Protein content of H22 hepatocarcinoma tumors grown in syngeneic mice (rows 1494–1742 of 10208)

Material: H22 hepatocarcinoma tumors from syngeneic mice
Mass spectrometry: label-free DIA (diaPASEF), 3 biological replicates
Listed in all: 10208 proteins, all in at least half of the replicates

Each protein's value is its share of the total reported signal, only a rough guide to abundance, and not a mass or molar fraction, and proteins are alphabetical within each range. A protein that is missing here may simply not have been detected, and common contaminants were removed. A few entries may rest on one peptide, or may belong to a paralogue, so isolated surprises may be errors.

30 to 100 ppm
Abcb6 (ATP-binding cassette sub-family B member 6); Abcg2 (Broad substrate specificity ATP-binding cassette transporter ABCG2); Abracl (Costars family protein ABRACL); Acaa1a (3-ketoacyl-CoA thiolase A, peroxisomal); Acaca (Acetyl-CoA carboxylase 1); Acacb (Acetyl-CoA carboxylase 2); Acsl1 (Long-chain-fatty-acid--CoA ligase 1); Agps (Alkyldihydroxyacetonephosphate synthase, peroxisomal); Aldh3a1 (Aldehyde dehydrogenase, dimeric NADP-preferring); Anks1a (Ankyrin repeat and SAM domain-containing protein 1A); Anp32e (Acidic leucine-rich nuclear phosphoprotein 32 family member E); Ap1m1 (AP-1 complex subunit mu-1); Apcs (Serum amyloid P-component); Arhgap1 (Rho GTPase-activating protein 1); Arhgap17 (Rho GTPase-activating protein 17); Aspn (Asporin); Atl3 (Atlastin-3); Atp6v1c1 (V-type proton ATPase subunit C 1).
Atp6v1h (V-type proton ATPase subunit H); Azgp1 (Zinc-alpha-2-glycoprotein); B2m (Beta-2-microglobulin); Bag3 (BAG family molecular chaperone regulator 3); Bclaf1 (Bcl-2-associated transcription factor 1); Brpf1 (Peregrin); Btf3 (Transcription factor BTF3); C5 (Complement C5); Ca2 (Carbonic anhydrase 2); Camk2b (Calcium/calmodulin-dependent protein kinase type II subunit beta); Camk2d (Calcium/calmodulin-dependent protein kinase type II subunit delta); Card9 (Caspase recruitment domain-containing protein 9); Casp8 (Caspase-8); Ccdc47 (PAT complex subunit CCDC47); Cd44 (CD44 antigen); Cdc42bpg (Serine/threonine-protein kinase MRCK gamma); Cdipt (CDP-diacylglycerol--inositol 3-phosphatidyltransferase); Cfdp1 (Craniofacial development protein 1).
Cfi (Complement factor I); Chmp2a (Charged multivesicular body protein 2a); Chmp5 (Charged multivesicular body protein 5); Chrna4 (Neuronal acetylcholine receptor subunit alpha-4); Cisd2 (CDGSH iron-sulfur domain-containing protein 2); Clns1a (Methylosome subunit pICln); Cluh (Clustered mitochondria protein homolog); Cnih4 (Protein cornichon homolog 4); Col4a3 (Collagen alpha-3(IV) chain); Comtd1 (Catechol O-methyltransferase domain-containing protein 1); Cope (Coatomer subunit epsilon); Cops8 (COP9 signalosome complex subunit 8); Cpxm1 (Probable carboxypeptidase X1); Cr1l (Complement component receptor 1-like protein); Crebzf (CREB/ATF bZIP transcription factor); Cul2 (Cullin-2); Cyb5a (Cytochrome b5); Dap3 (Small ribosomal subunit protein mS29).
Dazap1 (DAZ-associated protein 1); Dbt (Lipoamide acyltransferase component of branched-chain alpha-keto acid dehydrogenase complex, mitochondrial); Ddx19a (ATP-dependent RNA helicase DDX19A); Ddx47 (Probable ATP-dependent RNA helicase DDX47); Derl1 (Derlin-1); Des (Desmin); Dgkh (Diacylglycerol kinase eta); Dhrs1 (Dehydrogenase/reductase SDR family member 1); Dis3 (Exosome complex exonuclease RRP44); Dync1li1 (Cytoplasmic dynein 1 light intermediate chain 1); Dynlrb1 (Dynein light chain roadblock-type 1); Ebp (3-beta-hydroxysteroid-Delta(8),Delta(7)-isomerase); Edc4 (Enhancer of mRNA-decapping protein 4); Elane (Neutrophil elastase); Elp1 (Elongator complex protein 1); Elp3 (Elongator complex protein 3); Emc2 (ER membrane protein complex subunit 2); Emd (Emerin).
Eng (Endoglin); Enpp4 (Bis(5'-adenosyl)-triphosphatase enpp4); Eps15l1 (Epidermal growth factor receptor substrate 15-like 1); Faf2 (FAS-associated factor 2); Fam98b (Protein FAM98B); Farsa (Phenylalanine--tRNA ligase alpha subunit); Fcgrt (IgG receptor FcRn large subunit p51); Fermt3 (Fermitin family homolog 3); Fkbp9 (Peptidyl-prolyl cis-trans isomerase FKBP9); Ftsj3 (pre-rRNA 2'-O-ribose RNA methyltransferase FTSJ3); Galns (N-acetylgalactosamine-6-sulfatase); Galnt11 (Polypeptide N-acetylgalactosaminyltransferase 11); Gapvd1 (GTPase-activating protein and VPS9 domain-containing protein 1); Glb1 (Beta-galactosidase); Glipr2 (Golgi-associated plant pathogenesis-related protein 1); Gmppb (Mannose-1-phosphate guanylyltransferase catalytic subunit beta); Grb2 (Growth factor receptor-bound protein 2); Grwd1 (Glutamate-rich WD repeat-containing protein 1).
Gtf2f2 (General transcription factor IIF subunit 2); Gtpbp4 (GTP-binding protein 4); H2-Aa (H-2 class II histocompatibility antigen, A-D alpha chain); Hccs (Holocytochrome c-type synthase); Hgs (Hepatocyte growth factor-regulated tyrosine kinase substrate); Hpcal1 (Hippocalcin-like protein 1); Hsd17b11 (Estradiol 17-beta-dehydrogenase 11); Hspa14 (Heat shock 70 kDa protein 14); Ifi204 (Interferon-activable protein 204); Igkv5-48 (Immunoglobulin kappa variable 5-48); Ilf3 (Interleukin enhancer-binding factor 3); Irgm1 (Immunity-related GTPase family M protein 1); Ist1 (IST1 homolog); Itga11 (Integrin alpha-11); Kctd12 (BTB/POZ domain-containing protein KCTD12); Kif11 (Kinesin-like protein KIF11); Kifc1 (Kinesin-like protein KIFC1); Kmt2d (Histone-lysine N-methyltransferase 2D).
Kpna6 (Importin subunit alpha-7); Lamtor3 (Ragulator complex protein LAMTOR3); Letm1 (Mitochondrial proton/calcium exchanger protein); Lig1 (DNA ligase 1); Lrp1 (Prolow-density lipoprotein receptor-related protein 1); Lrrc47 (Leucine-rich repeat-containing protein 47); Lypla1 (Acyl-protein thioesterase 1); Macf1 (Microtubule-actin cross-linking factor 1, isoforms 1/2/3/4); Man2b1 (Lysosomal alpha-mannosidase); Map1b (Microtubule-associated protein 1B); Map3k19 (Mitogen-activated protein kinase kinase kinase 19); Mob4 (MOB-like protein phocein); Mocs3 (Adenylyltransferase and sulfurtransferase MOCS3); Mov10 (Putative helicase MOV-10); Mpc2 (Mitochondrial pyruvate carrier 2); Mpdu1 (Mannose-P-dolichol utilization defect 1 protein); Mpp1 (55 kDa erythrocyte membrane protein); Msh6 (DNA mismatch repair protein Msh6).
mt-Co3 (Cytochrome c oxidase subunit 3); Mt-Cyb (Cytochrome b); Mtarc2 (Mitochondrial amidoxime reducing component 2); Mthfd2 (Bifunctional methylenetetrahydrofolate dehydrogenase/cyclohydrolase, mitochondrial); Mtrex (Exosome RNA helicase MTR4); Naa16 (N-alpha-acetyltransferase 16, NatA auxiliary subunit); Napg (Gamma-soluble NSF attachment protein); Ncln (BOS complex subunit NCLN); Ndufa10 (NADH dehydrogenase [ubiquinone] 1 alpha subcomplex subunit 10, mitochondrial); Ndufa8 (NADH dehydrogenase [ubiquinone] 1 alpha subcomplex subunit 8); Ndufb10 (NADH dehydrogenase [ubiquinone] 1 beta subcomplex subunit 10); Ndufb4 (NADH dehydrogenase [ubiquinone] 1 beta subcomplex subunit 4); Ndufb9 (NADH dehydrogenase [ubiquinone] 1 beta subcomplex subunit 9); Ndufs4 (NADH dehydrogenase [ubiquinone] iron-sulfur protein 4, mitochondrial); Nipsnap3b (Protein NipSnap homolog 3B); Nme3 (Nucleoside diphosphate kinase 3); Nmt1 (Glycylpeptide N-tetradecanoyltransferase 1); Nnt (NAD(P) transhydrogenase, mitochondrial).
Noc3l (Nucleolar complex protein 3 homolog); Npepl1 (Probable aminopeptidase NPEPL1); Nucb2 (Nucleobindin-2); Nup155 (Nuclear pore complex protein Nup155); Nup43 (Nucleoporin Nup43); Nup98 (Nuclear pore complex protein Nup98-Nup96); P01647 (Ig kappa chain V-V region HP 124E1); P01806 (Ig heavy chain V region 441); P01915 (H-2 class II histocompatibility antigen, E-D beta chain); P18528 (Ig heavy chain V region 6.96); P4ha2 (Prolyl 4-hydroxylase subunit alpha-2); Pak2 (Serine/threonine-protein kinase PAK 2); Papss1 (Bifunctional 3'-phosphoadenosine 5'-phosphosulfate synthase 1); Pcyox1 (Prenylcysteine oxidase 1); Pdlim5 (PDZ and LIM domain protein 5); Pds5a (Sister chromatid cohesion protein PDS5 homolog A); Pes1 (Pescadillo homolog); Pi4ka (Phosphatidylinositol 4-kinase alpha).
Pitpna (Phosphatidylinositol transfer protein alpha isoform); Plaur (Urokinase plasminogen activator surface receptor); Plin3 (Perilipin-3); Pmm2 (Phosphomannomutase 2); Pno1 (RNA-binding protein PNO1); Polr2a (DNA-directed RNA polymerase II subunit RPB1); Ppif (Peptidyl-prolyl cis-trans isomerase F, mitochondrial); Ppp5c (Serine/threonine-protein phosphatase 5); Praf2 (PRA1 family protein 2); Prkaca (cAMP-dependent protein kinase catalytic subunit alpha); Prkar1a (cAMP-dependent protein kinase type I-alpha regulatory subunit); Prkcd (Protein kinase C delta type); Prpf3 (U4/U6 small nuclear ribonucleoprotein Prp3); Prpf40a (Pre-mRNA-processing factor 40 homolog A); Prpf6 (Pre-mRNA-processing factor 6); Prpsap1 (Phosphoribosyl pyrophosphate synthase-associated protein 1); Psmb7 (Proteasome subunit beta type-7); Psph (Phosphoserine phosphatase).
Ptrh2 (Peptidyl-tRNA hydrolase 2, mitochondrial); Purb (Transcriptional regulator protein Pur-beta); Pycr1 (Pyrroline-5-carboxylate reductase 1, mitochondrial); Qsox1 (Sulfhydryl oxidase 1); Rab22a (Ras-related protein Rab-22A); Rabggta (Geranylgeranyl transferase type-2 subunit alpha); Rad21 (Double-strand-break repair protein rad21 homolog); Rae1 (mRNA export factor); Rala (Ras-related protein Ral-A); Ranbp3 (Ran-binding protein 3); Rasal1 (RasGAP-activating-like protein 1); Rbbp9 (Serine hydrolase RBBP9); Rbm14 (RNA-binding protein 14); Rcn1 (Reticulocalbin-1); Rcn3 (Reticulocalbin-3); Rnf213 (E3 ubiquitin-protein ligase RNF213); Rnmt (mRNA cap guanine-N(7) methyltransferase); Rrm1 (Ribonucleoside-diphosphate reductase large subunit).
Rrp9 (U3 small nucleolar RNA-interacting protein 2); Safb (Scaffold attachment factor B1); Scamp3 (Secretory carrier-associated membrane protein 3); Scarb1 (Scavenger receptor class B member 1); Scfd1 (Sec1 family domain-containing protein 1); Sec23b (Protein transport protein Sec23B); Sephs1 (Selenide, water dikinase 1); Septin9 (Septin-9); Serpind1 (Heparin cofactor 2); Sf3b6 (Splicing factor 3B subunit 6); Slc1a5 (Neutral amino acid transporter B(0)); Slc25a10 (Mitochondrial dicarboxylate carrier); Slc25a17 (Peroxisomal membrane protein PMP34); Slc29a1 (Equilibrative nucleoside transporter 1); Smc2 (Structural maintenance of chromosomes protein 2); Snrpb2 (U2 small nuclear ribonucleoprotein B''); Snx1 (Sorting nexin-1); Snx6 (Sorting nexin-6).
Spcs1 (Signal peptidase complex subunit 1); Spint2 (Kunitz-type protease inhibitor 2); Sqstm1 (Sequestosome-1); Srp54 (Signal recognition particle subunit SRP54); Srp9 (Signal recognition particle 9 kDa protein); Srsf9 (Serine/arginine-rich splicing factor 9); Ssbp1 (Single-stranded DNA-binding protein, mitochondrial); Stat3 (Signal transducer and activator of transcription 3); Sting1 (Stimulator of interferon genes protein); Supt5h (Transcription elongation factor SPT5); Sypl1 (Synaptophysin-like protein 1); Tap2 (Antigen peptide transporter 2); Tbcd (Tubulin-specific chaperone D); Tgoln1 (Trans-Golgi network integral membrane protein 1); Tigd5 (Tigger transposable element derived 5); Timm50 (Mitochondrial import inner membrane translocase subunit TIM50); Tmed4 (Transmembrane emp24 domain-containing protein 4); Tmem167a (Protein kish-A).
Tmem33 (Transmembrane protein 33); Tnpo3 (Transportin-3); Trmt112 (Multifunctional methyltransferase subunit TRM112-like protein); Tubal3 (Tubulin alpha chain-like 3); U2af1 (Splicing factor U2AF 35 kDa subunit); U2surp (U2 snRNP-associated SURP motif-containing protein); Ube2c (Ubiquitin-conjugating enzyme E2 C); Ube2t (Ubiquitin-conjugating enzyme E2 T); Uchl5 (Ubiquitin carboxyl-terminal hydrolase isozyme L5); Ufm1 (Ubiquitin-fold modifier 1); Usp39 (Ubiquitin carboxyl-terminal hydrolase 39); Vta1 (Vacuolar protein sorting-associated protein VTA1 homolog); Wbp2 (WW domain-binding protein 2); Wdr77 (Methylosome protein WDR77); Ythdf3 (YTH domain-containing family protein 3).